== folD, Bifunctional protein FolD, Staphylococcus aureus ==

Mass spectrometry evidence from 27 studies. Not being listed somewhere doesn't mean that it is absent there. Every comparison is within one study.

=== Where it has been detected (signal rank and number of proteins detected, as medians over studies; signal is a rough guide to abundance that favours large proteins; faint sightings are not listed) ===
- cultured cells; #160 of 1300 (22 studies, middle half 65 to 270)

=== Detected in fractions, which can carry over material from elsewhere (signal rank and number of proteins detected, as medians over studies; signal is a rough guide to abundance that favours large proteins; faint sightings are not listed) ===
- cultured cells, cell surface; #46 of 660 (2 studies, 23 to 70)
- cultured cells, insoluble fraction; #96 of 600 (1 study)
- cultured cells, cytoplasm; #120 of 730 (1 study)
- cultured cells, culture medium; #150 of 650 (2 studies, 130 to 160)

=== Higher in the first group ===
- A549 cell infection environment vs TSB medium [ciprofloxacin-resistant Staphylococcus aureus (strain NCTC 8325 background)]: 3× (n=3)
- A549 cell infection environment vs TSB medium [ciprofloxacin-sensitive Staphylococcus aureus (strain NCTC 8325 background)]: 1.6× (n=3)
- monensin-resistant mutant 1 vs susceptible parent strain [Staphylococcus aureus USA300 JE2 strains grown in Mueller-Hinton broth]: 2.8× (n=2)
- monensin-resistant mutant 2 vs susceptible parent strain [Staphylococcus aureus USA300 JE2 strains grown in Mueller-Hinton broth]: 1.6× (n=2)
- monensin-resistant mutant 3 vs susceptible parent strain [Staphylococcus aureus USA300 JE2 strains grown in Mueller-Hinton broth]: 1.5× (n=2)
- monensin-resistant mutant 4 vs susceptible parent strain [Staphylococcus aureus USA300 JE2 strains grown in Mueller-Hinton broth]: 1.5× (n=2)
- 6 h vs 3 h of growth [cells of Staphylococcus aureus USA300 LAC grown in TSB]: 1.8× (n=4)
- 16 h vs 3 h of growth [cells of Staphylococcus aureus USA300 LAC grown in TSB]: 2.5× (n=4)
- 6 h vs 3 h of growth [secreted proteins from Staphylococcus aureus USA300 LAC cultures grown in TSB]: 1.9× (n=4)
- 16 h vs 3 h of growth [secreted proteins from Staphylococcus aureus USA300 LAC cultures grown in TSB]: 5.4× (n=4)
- SS1045B (0.5 uM, 18 h) vs DMSO vehicle [culture supernatant (secretome) of methicillin-resistant Staphylococcus aureus MRSA-1369 grown in chemically defined medium]: 1.6× (n=3)
- growth on bovine serum vs growth on BHI [Staphylococcus aureus JE2 (MRSA) cultures grown on agar]: 2× (n=5)

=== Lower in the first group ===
- 500 µM 2,2-dipyridyl (6 h) vs untreated [Staphylococcus aureus USA300 LAC wild-type cells grown in TSB]: 2.2× (n=3)
- cefazolin (16 µg/mL) vs untreated [Staphylococcus aureus USA300 JE2 cultures in BHI broth]: 1.8× (n=3)

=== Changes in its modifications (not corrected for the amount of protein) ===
- S190 phosphorylation (Q2FZJ6): stp deletion vs wild type [Staphylococcus aureus cultures exposed to acidic DMEM]: 2.9× lower (n=4)
- S190 phosphorylation (Q2FZJ6): stp deletion vs wild type, both at pH 5.5 [Staphylococcus aureus NCTC 8325 cells]: 1.7× lower (n=4)
- S190 phosphorylation (Q2FZJ6): acidic pH 5.5 vs pH 7.4, wild type [Staphylococcus aureus NCTC 8325 cells]: 2× higher (n=4)